Serum polar metabolites in human Crohn disease compared with non-IBD controls

Serum from adults with Crohn disease was compared with serum from non-IBD adults who were having colonoscopy. Crohn disease is a chronic, patchy inflammation that can involve any segment of the gut, most often the terminal ileum. Polar metabolites were measured by untargeted reversed-phase LC-MS/MS in positive ion mode.

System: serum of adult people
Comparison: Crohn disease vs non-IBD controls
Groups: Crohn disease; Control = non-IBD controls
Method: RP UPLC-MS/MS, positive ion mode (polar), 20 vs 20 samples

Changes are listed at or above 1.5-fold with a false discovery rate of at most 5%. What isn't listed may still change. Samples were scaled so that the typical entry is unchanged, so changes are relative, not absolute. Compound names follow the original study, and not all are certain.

Of 135 compounds tested, 14 were higher and 10 lower in “Crohn disease” than in “Control”.

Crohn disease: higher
Metabolite	Fold	Same direction in	q
Phenylacetylglutamine	5.3-fold	19/20	5e-05
Theobromine	3.2-fold	17/19	7e-05
Indolepropionic acid	3.1-fold	13/17	0.05
7-Methylxanthine	3-fold	15/18	0.003
Imidazolepropionic acid	2.5-fold	14/18	0.01
N-Acetylcadaverine	2.5-fold	14/14	0.03
Glycerol 3-phosphate	2.4-fold	19/20	1e-05
Ectoine	2.4-fold	15/17	0.03
Pyrraline	2.3-fold	15/15	0.005
N1-Methyl-2-pyridone-5-carboxamide	2.1-fold	19/20	0.0002
beta-Alanine	2.1-fold	18/18	0.03
4-Guanidinobutanoic acid	2-fold	17/18	9e-05
N-Acetylaspartylglutamic acid	1.8-fold	10/10	0.01
gamma-Glutamylalanine	1.6-fold	17/17	0.0001

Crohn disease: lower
Molecule	Fold	Same direction in	q
CAR 6:0;DC	4.9-fold	20/20	8e-06
3-Hydroxybutyrylcarnitine	4.8-fold	18/18	4e-07
CAR 2:0	2.6-fold	19/20	9e-05
Urocanic acid	2.6-fold	19/20	2e-05
Isovalerylcarnitine	2.2-fold	20/20	3e-05
Ergothioneine	2.1-fold	16/20	0.009
3-Aminoisobutyric acid	1.9-fold	19/20	0.0005
CAR 8:0;DC	1.8-fold	13/15	0.01
gamma-Glutamyl-2-aminobutyric acid	1.5-fold	15/18	0.008
Pro-Hyp-Pro	1.5-fold	16/20	0.02

Phenylacetylglutamine, a host conjugate of a gut-bacterial phenylalanine product, rises most. Many short- and medium-chain acylcarnitines fall, among them acetyl-, 3-hydroxybutyryl- and isovalerylcarnitine. The higher methylxanthines (theobromine, 7-methylxanthine) and the lower ergothioneine probably reflect diet and uptake as much as the disease itself, and diet and medication were not controlled.